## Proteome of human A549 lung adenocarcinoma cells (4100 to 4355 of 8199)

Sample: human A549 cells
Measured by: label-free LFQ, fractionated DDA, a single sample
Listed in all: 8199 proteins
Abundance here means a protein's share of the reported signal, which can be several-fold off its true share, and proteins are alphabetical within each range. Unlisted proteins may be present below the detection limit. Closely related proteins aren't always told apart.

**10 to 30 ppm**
{"gene": "ABCC5", "protein": "ATP-binding cassette sub-family C member 5"}
{"gene": "ABL1", "protein": "Tyrosine-protein kinase ABL1"}
{"gene": "ADGRE5", "protein": "Adhesion G protein-coupled receptor E5"}
{"gene": "ADGRG6", "protein": "Adhesion G-protein coupled receptor G6"}
{"gene": "AFAP1", "protein": "Actin filament-associated protein 1"}
{"gene": "AGRN", "protein": "Agrin"}
{"gene": "ALDH1L2", "protein": "Mitochondrial 10-formyltetrahydrofolate dehydrogenase"}
{"gene": "ALG13", "protein": "UDP-N-acetylglucosamine transferase subunit ALG13"}
{"gene": "AMFR", "protein": "E3 ubiquitin-protein ligase AMFR"}
{"gene": "ANAPC5", "protein": "Anaphase-promoting complex subunit 5"}
{"gene": "ANKRD44", "protein": "Serine/threonine-protein phosphatase 6 regulatory ankyrin repeat subunit B"}
{"gene": "ANTXR1", "protein": "Anthrax toxin receptor 1"}
{"gene": "AP4B1", "protein": "AP-4 complex subunit beta-1"}
{"gene": "APIP", "protein": "Methylthioribulose-1-phosphate dehydratase"}
{"gene": "APLP2", "protein": "Amyloid beta precursor like protein 2"}
{"gene": "APOBEC3C", "protein": "DNA dC->dU-editing enzyme APOBEC-3C"}
{"gene": "ARHGEF11", "protein": "Rho guanine nucleotide exchange factor 11"}
{"gene": "ARID4B", "protein": "AT-rich interactive domain-containing protein 4B"}
{"gene": "ARMC10", "protein": "Armadillo repeat-containing protein 10"}
{"gene": "ARPC1A", "protein": "Actin-related protein 2/3 complex subunit 1A"}
{"gene": "ARRB1", "protein": "Beta-arrestin-1"}
{"gene": "ASCC1", "protein": "Activating signal cointegrator 1 complex subunit 1"}
{"gene": "ATP2B4", "protein": "Plasma membrane calcium-transporting ATPase 4"}
{"gene": "ATP6", "protein": "ATP synthase subunit a"}
{"gene": "AURKB", "protein": "Aurora kinase B"}
{"gene": "AVL9", "protein": "Late secretory pathway protein AVL9 homolog"}
{"gene": "AXL", "protein": "Tyrosine-protein kinase receptor UFO"}
{"gene": "B3GAT3", "protein": "Galactosylgalactosylxylosylprotein 3-beta-glucuronosyltransferase 3"}
{"gene": "BAD", "protein": "Bcl2-associated agonist of cell death"}
{"gene": "BCAS3", "protein": "BCAS3 microtubule associated cell migration factor"}
{"gene": "C11orf54", "protein": "Ester hydrolase C11orf54"}
{"gene": "CAMLG", "protein": "Guided entry of tail-anchored proteins factor CAMLG"}
{"gene": "CD276", "protein": "CD276 antigen"}
{"gene": "CD70", "protein": "CD70 antigen"}
{"gene": "CD81", "protein": "CD81 antigen"}
{"gene": "CDK13", "protein": "Cyclin-dependent kinase 13"}
{"gene": "CDK7", "protein": "Cyclin-dependent kinase 7"}
{"gene": "CDKAL1", "protein": "Threonylcarbamoyladenosine tRNA methylthiotransferase"}
{"gene": "CDYL", "protein": "Chromodomain Y-like protein"}
{"gene": "CEP97", "protein": "Centrosomal protein of 97 kDa"}
{"gene": "CHAF1A", "protein": "Chromatin assembly factor 1 subunit A"}
{"gene": "CHAF1B", "protein": "Chromatin assembly factor 1 subunit B"}
{"gene": "CHD2", "protein": "Chromodomain-helicase-DNA-binding protein 2"}
{"gene": "CIAO2A", "protein": "Cytosolic iron-sulfur assembly component 2A"}
{"gene": "CKS2", "protein": "Cyclin-dependent kinases regulatory subunit 2"}
{"gene": "CMIP", "protein": "C-Maf-inducing protein"}
{"gene": "CNOT10", "protein": "CCR4-NOT transcription complex subunit 10"}
{"gene": "COL18A1", "protein": "Collagen alpha-1(XVIII) chain"}
{"gene": "COQ6", "protein": "Ubiquinone biosynthesis monooxygenase COQ6, mitochondrial"}
{"gene": "CSNK1D", "protein": "Casein kinase I isoform delta"}
{"gene": "CUSTOS", "protein": "Protein CUSTOS"}
{"gene": "CYP20A1", "protein": "Cytochrome P450 20A1"}
{"gene": "DNAJB6", "protein": "DnaJ heat shock protein family (Hsp40) member B6"}
{"gene": "DNAJC19", "protein": "Mitochondrial import inner membrane translocase subunit TIM14"}
{"gene": "DOCK1", "protein": "Dedicator of cytokinesis protein 1"}
{"gene": "DSC2", "protein": "Desmocollin-2"}
{"gene": "DSN1", "protein": "Kinetochore-associated protein DSN1 homolog"}
{"gene": "DTX2", "protein": "Probable E3 ubiquitin-protein ligase DTX2"}
{"gene": "DUSP12", "protein": "Dual specificity protein phosphatase 12"}
{"gene": "DYNC2H1", "protein": "Cytoplasmic dynein 2 heavy chain 1"}
{"gene": "DYNLT3", "protein": "Dynein light chain Tctex-type 3"}
{"gene": "ECT2", "protein": "Protein ECT2"}
{"gene": "EED", "protein": "Polycomb protein EED"}
{"gene": "EEF2K", "protein": "Eukaryotic elongation factor 2 kinase"}
{"gene": "EHMT2", "protein": "Histone-lysine N-methyltransferase EHMT2"}
{"gene": "EIF1AD", "protein": "Probable RNA-binding protein EIF1AD"}
{"gene": "ELOA", "protein": "Elongin-A"}
{"gene": "EMC10", "protein": "ER membrane protein complex subunit 10"}
{"gene": "ENDOD1", "protein": "Endonuclease domain-containing 1 protein"}
{"gene": "EPM2AIP1", "protein": "EPM2A-interacting protein 1"}
{"gene": "ERCC4", "protein": "DNA repair endonuclease XPF"}
{"gene": "ERF", "protein": "ETS domain-containing transcription factor ERF"}
{"gene": "ERICH5", "protein": "Glutamate-rich protein 5"}
{"gene": "ERVK3-1", "protein": "Endogenous retrovirus group K3 member 1"}
{"gene": "ETFDH", "protein": "Electron transfer flavoprotein-ubiquinone oxidoreductase, mitochondrial"}
{"gene": "FARP1", "protein": "FERM, ARHGEF and pleckstrin domain-containing protein 1"}
{"gene": "FBXL18", "protein": "F-box/LRR-repeat protein 18"}
{"gene": "FDX1", "protein": "Adrenodoxin, mitochondrial"}
{"gene": "FGD6", "protein": "FYVE, RhoGEF and PH domain-containing protein 6"}
{"gene": "FOXK2", "protein": "Forkhead box protein K2"}
{"gene": "FRMD8", "protein": "FERM domain-containing protein 8"}
{"gene": "G6PC3", "protein": "Glucose-6-phosphatase 3"}
{"gene": "GATD1", "protein": "Glutamine amidotransferase-like class 1 domain-containing protein 1"}
{"gene": "GGPS1", "protein": "Geranylgeranyl pyrophosphate synthase"}
{"gene": "GINS2", "protein": "DNA replication complex GINS protein PSF2"}
{"gene": "GIT2", "protein": "GIT ArfGAP 2"}
{"gene": "GLE1", "protein": "mRNA export factor GLE1"}
{"gene": "GLUL", "protein": "Glutamine synthetase"}
{"gene": "GMPR2", "protein": "GMP reductase 2"}
{"gene": "GNB2L1", "protein": ""}
{"gene": "GUSB", "protein": "Beta-glucuronidase"}
{"gene": "HEATR3", "protein": "HEAT repeat-containing protein 3"}
{"gene": "HERC1", "protein": "Probable E3 ubiquitin-protein ligase HERC1"}
{"gene": "HSDL1", "protein": "Inactive hydroxysteroid dehydrogenase-like protein 1"}
{"gene": "IFT25", "protein": "Intraflagellar transport protein 25 homolog"}
{"gene": "INTS2", "protein": "Integrator complex subunit 2"}
{"gene": "INTS5", "protein": "Integrator complex subunit 5"}
{"gene": "INTS9", "protein": "Integrator complex subunit 9"}
{"gene": "IRAK1", "protein": "Interleukin-1 receptor-associated kinase 1"}
{"gene": "ISCA2", "protein": "Iron-sulfur cluster assembly 2 homolog, mitochondrial"}
{"gene": "ITPR2", "protein": "Inositol 1,4,5-trisphosphate-gated calcium channel ITPR2"}
{"gene": "ITSN1", "protein": "Intersectin-1"}
{"gene": "KCMF1", "protein": "E3 ubiquitin-protein ligase KCMF1"}
{"gene": "KDELR1", "protein": "ER lumen protein-retaining receptor 1"}
{"gene": "KDSR", "protein": "3-ketodihydrosphingosine reductase"}
{"gene": "KIAA1217", "protein": "Sickle tail protein homolog"}
{"gene": "KIF14", "protein": "Kinesin-like protein KIF14"}
{"gene": "KIF20A", "protein": "Kinesin-like protein KIF20A"}
{"gene": "KIN", "protein": "DNA/RNA-binding protein KIN17"}
{"gene": "KIRREL1", "protein": "Kin of IRRE-like protein 1"}
{"gene": "KRT4", "protein": "Keratin, type II cytoskeletal 4"}
{"gene": "KTI12", "protein": "Protein KTI12 homolog"}
{"gene": "LGALS8", "protein": "Galectin-8"}
{"gene": "LIPA", "protein": "Lysosomal acid lipase/cholesteryl ester hydrolase"}
{"gene": "LRRC41", "protein": "Leucine-rich repeat-containing protein 41"}
{"gene": "LZTFL1", "protein": "Leucine zipper transcription factor-like protein 1"}
{"gene": "MAFK", "protein": "Transcription factor MafK"}
{"gene": "MAP3K7", "protein": "Mitogen-activated protein kinase kinase kinase 7"}
{"gene": "MAP7D3", "protein": "MAP7 domain-containing protein 3"}
{"gene": "MED23", "protein": "Mediator of RNA polymerase II transcription subunit 23"}
{"gene": "MFN2", "protein": "Mitofusin-2"}
{"gene": "MGMT", "protein": "Methylated-DNA--protein-cysteine methyltransferase"}
{"gene": "MGRN1", "protein": "E3 ubiquitin-protein ligase MGRN1"}
{"gene": "MINPP1", "protein": "Multiple inositol polyphosphate phosphatase 1"}
{"gene": "MLLT1", "protein": "Protein ENL"}
{"gene": "MMGT1", "protein": "ER membrane protein complex subunit 5"}
{"gene": "MMTAG2", "protein": "Multiple myeloma tumor-associated protein 2"}
{"gene": "MNAT1", "protein": "CDK-activating kinase assembly factor MAT1"}
{"gene": "MORC3", "protein": "MORC family CW-type zinc finger protein 3"}
{"gene": "MRPL20", "protein": "Large ribosomal subunit protein bL20m"}
{"gene": "MRPL33", "protein": "Large ribosomal subunit protein bL33m"}
{"gene": "MTCH1", "protein": "Mitochondrial carrier homolog 1"}
{"gene": "MTCL2", "protein": "Microtubule cross-linking factor 2"}
{"gene": "MXRA7", "protein": "Matrix-remodeling-associated protein 7"}
{"gene": "MYCBP2", "protein": "E3 ubiquitin-protein ligase MYCBP2"}
{"gene": "NCAPD3", "protein": "Condensin-2 complex subunit D3"}
{"gene": "NCDN", "protein": "Neurochondrin"}
{"gene": "NCOA7", "protein": ""}
{"gene": "NDC80", "protein": "Kinetochore protein NDC80 homolog"}
{"gene": "NDE1", "protein": "Nuclear distribution protein nudE homolog 1"}
{"gene": "NDUFAF1", "protein": "Complex I intermediate-associated protein 30, mitochondrial"}
{"gene": "NDUFB1", "protein": "NADH dehydrogenase [ubiquinone] 1 beta subcomplex subunit 1"}
{"gene": "NFKBIB", "protein": "NF-kappa-B inhibitor beta"}
{"gene": "NHEJ1", "protein": "Non-homologous end-joining factor 1"}
{"gene": "NHSL3", "protein": "NHS-like protein 3"}
{"gene": "NME7", "protein": "Nucleoside diphosphate kinase homolog 7"}
{"gene": "NOM1", "protein": "Nucleolar MIF4G domain-containing protein 1"}
{"gene": "NR2C2AP", "protein": "Nuclear receptor 2C2-associated protein"}
{"gene": "NSL1", "protein": "Kinetochore-associated protein NSL1 homolog"}
{"gene": "NSMCE4A", "protein": "Non-structural maintenance of chromosomes element 4 homolog A"}
{"gene": "NT5DC2", "protein": "5'-nucleotidase domain-containing protein 2"}
{"gene": "NTRK3", "protein": "NT-3 growth factor receptor"}
{"gene": "NUDT11", "protein": "Diphosphoinositol polyphosphate phosphohydrolase 3-beta"}
{"gene": "NUDT2", "protein": "Bis(5'-nucleosyl)-tetraphosphatase [asymmetrical]"}
{"gene": "OPA3", "protein": "Optic atrophy 3 protein"}
{"gene": "OPTN", "protein": "Optineurin"}
{"gene": "OTUD7B", "protein": "OTU domain-containing protein 7B"}
{"gene": "OXSM", "protein": "3-oxoacyl-[acyl-carrier-protein] synthase, mitochondrial"}
{"gene": "PALM", "protein": "Paralemmin-1"}
{"gene": "PAXBP1", "protein": "PAX3- and PAX7-binding protein 1"}
{"gene": "PDF", "protein": "Peptide deformylase, mitochondrial"}
{"gene": "PDP1", "protein": "[Pyruvate dehydrogenase [acetyl-transferring]]-phosphatase 1, mitochondrial"}
{"gene": "PHF14", "protein": "PHD finger protein 14"}
{"gene": "PINX1", "protein": "PIN2/TERF1-interacting telomerase inhibitor 1"}
{"gene": "PITPNM1", "protein": "Membrane-associated phosphatidylinositol transfer protein 1"}
{"gene": "PKD2", "protein": "Polycystin-2"}
{"gene": "PLSCR1", "protein": "Phospholipid scramblase 1"}
{"gene": "POGLUT3", "protein": "Protein O-glucosyltransferase 3"}
{"gene": "POLR2D", "protein": "DNA-directed RNA polymerase II subunit RPB4"}
{"gene": "PPFIBP2", "protein": "Liprin-beta-2"}
{"gene": "PPHLN1", "protein": "Periphilin 1"}
{"gene": "PPT2", "protein": "Lysosomal thioesterase PPT2"}
{"gene": "PRKACA", "protein": "cAMP-dependent protein kinase catalytic subunit alpha"}
{"gene": "PRMT7", "protein": "Protein arginine N-methyltransferase 7"}
{"gene": "PRPF39", "protein": "Pre-mRNA-processing factor 39"}
{"gene": "PRR12", "protein": "Proline-rich protein 12"}
{"gene": "PRTFDC1", "protein": "Phosphoribosyltransferase domain-containing protein 1"}
{"gene": "PTPN2", "protein": "Tyrosine-protein phosphatase non-receptor type 2"}
{"gene": "PTPRA", "protein": "Receptor-type tyrosine-protein phosphatase alpha"}
{"gene": "PVR", "protein": "Poliovirus receptor"}
{"gene": "RAB31", "protein": "Ras-related protein Rab-31"}
{"gene": "RAB4A", "protein": "Ras-related protein Rab-4A"}
{"gene": "RAP2C", "protein": "Ras-related protein Rap-2c"}
{"gene": "RASSF10", "protein": "Ras association domain-containing protein 10"}
{"gene": "RBM38", "protein": "RNA-binding protein 38"}
{"gene": "RBM5", "protein": "RNA-binding protein 5"}
{"gene": "RBX1", "protein": "E3 ubiquitin-protein ligase RBX1"}
{"gene": "REEP3", "protein": "Receptor expression-enhancing protein 3"}
{"gene": "RFX1", "protein": "MHC class II regulatory factor RFX1"}
{"gene": "RPAP1", "protein": "RNA polymerase II-associated protein 1"}
{"gene": "RPS6KB2", "protein": "Ribosomal protein S6 kinase beta-2"}
{"gene": "RTF2", "protein": "Replication termination factor 2"}
{"gene": "SAMD4B", "protein": "Protein Smaug homolog 2"}
{"gene": "SDSL", "protein": "Serine dehydratase-like"}
{"gene": "SETD1A", "protein": "Histone-lysine N-methyltransferase SETD1A"}
{"gene": "SH3D19", "protein": "SH3 domain-containing protein 19"}
{"gene": "SHKBP1", "protein": "SH3KBP1-binding protein 1"}
{"gene": "SIL1", "protein": "Nucleotide exchange factor SIL1"}
{"gene": "SIRT5", "protein": "NAD-dependent protein deacylase sirtuin-5, mitochondrial"}
{"gene": "SLC12A4", "protein": "Solute carrier family 12 member 4"}
{"gene": "SLC12A7", "protein": "Solute carrier family 12 member 7"}
{"gene": "SLC33A1", "protein": "Acetyl-coenzyme A transporter 1"}
{"gene": "SLC39A14", "protein": "Metal cation symporter ZIP14"}
{"gene": "SLC7A1", "protein": "High affinity cationic amino acid transporter 1"}
{"gene": "SLFN5", "protein": "Schlafen family member 5"}
{"gene": "SLU7", "protein": "Pre-mRNA-splicing factor SLU7"}
{"gene": "SNUPN", "protein": "Snurportin-1"}
{"gene": "SP1", "protein": "Transcription factor Sp1"}
{"gene": "SPATA20", "protein": "Spermatogenesis-associated protein 20"}
{"gene": "SPC24", "protein": "Kinetochore protein Spc24"}
{"gene": "SPG7", "protein": "Mitochondrial inner membrane m-AAA protease component paraplegin"}
{"gene": "SPIN1", "protein": "Spindlin-1"}
{"gene": "SPRYD4", "protein": "SPRY domain-containing protein 4"}
{"gene": "SZRD1", "protein": "SUZ RNA-binding domain-containing"}
{"gene": "TAF4", "protein": "Transcription initiation factor TFIID subunit 4"}
{"gene": "TAF5", "protein": "Transcription initiation factor TFIID subunit 5"}
{"gene": "TAP2", "protein": "Antigen peptide transporter 2"}
{"gene": "TAPBP", "protein": "Tapasin"}
{"gene": "TARBP1", "protein": "tRNA (guanosine(18)-2'-O)-methyltransferase TARBP1"}
{"gene": "TBC1D17", "protein": "TBC1 domain family member 17"}
{"gene": "TBC1D32", "protein": "Protein broad-minded"}
{"gene": "TBCK", "protein": "TBC domain-containing protein kinase-like protein"}
{"gene": "TEAD1", "protein": "Transcriptional enhancer factor TEF-1"}
{"gene": "TIMELESS", "protein": "Protein timeless homolog"}
{"gene": "TIMM21", "protein": "Mitochondrial import inner membrane translocase subunit Tim21"}
{"gene": "TMED3", "protein": "Transmembrane emp24 domain-containing protein 3"}
{"gene": "TNPO2", "protein": "Transportin-2"}
{"gene": "TOM1", "protein": "Target of Myb1 membrane trafficking protein"}
{"gene": "TP53BP2", "protein": "Apoptosis-stimulating of p53 protein 2"}
{"gene": "TP53I11", "protein": "Tumor protein p53-inducible protein 11"}
{"gene": "TRAFD1", "protein": "TRAF-type zinc finger domain-containing protein 1"}
{"gene": "TRMT61B", "protein": "tRNA (adenine(58)-N(1))-methyltransferase, mitochondrial"}
{"gene": "TSPYL1", "protein": "Testis-specific Y-encoded-like protein 1"}
{"gene": "TTC38", "protein": "Tetratricopeptide repeat protein 38"}
{"gene": "TUBAL3", "protein": "Tubulin alpha chain-like 3"}
{"gene": "TUBGCP5", "protein": "Gamma-tubulin complex component 5"}
{"gene": "TXNL4A", "protein": "Thioredoxin-like protein 4A"}
{"gene": "UBAC2", "protein": "Ubiquitin-associated domain-containing protein 2"}
{"gene": "UBASH3B", "protein": "Ubiquitin-associated and SH3 domain-containing protein B"}
{"gene": "UBE2H", "protein": "Ubiquitin-conjugating enzyme E2 H"}
{"gene": "UBE2Q1", "protein": "Ubiquitin-conjugating enzyme E2 Q1"}
{"gene": "UNC93B1", "protein": "Protein unc-93 homolog B1"}
{"gene": "USP40", "protein": "Ubiquitin carboxyl-terminal hydrolase 40"}
{"gene": "VAV2", "protein": "Guanine nucleotide exchange factor VAV2"}
{"gene": "VKORC1L1", "protein": "vitamin-K-epoxide reductase (warfarin-sensitive)"}
{"gene": "VPS11", "protein": ""}
{"gene": "VRK2", "protein": "Serine/threonine-protein kinase VRK2"}
{"gene": "WRAP53", "protein": "Telomerase Cajal body protein 1"}
{"gene": "YBEY", "protein": "Endoribonuclease YbeY"}
{"gene": "YEATS4", "protein": "YEATS domain-containing protein 4"}
{"gene": "YIF1A", "protein": "Protein YIF1A"}
{"gene": "YIPF6", "protein": "Protein YIPF6"}
{"gene": "ZC3H13", "protein": "Zinc finger CCCH domain-containing protein 13"}
{"gene": "ZFX", "protein": "Zinc finger X-chromosomal protein"}
{"gene": "ZNF148", "protein": "Zinc finger protein 148"}
{"gene": "ZNF346", "protein": "Zinc finger protein 346"}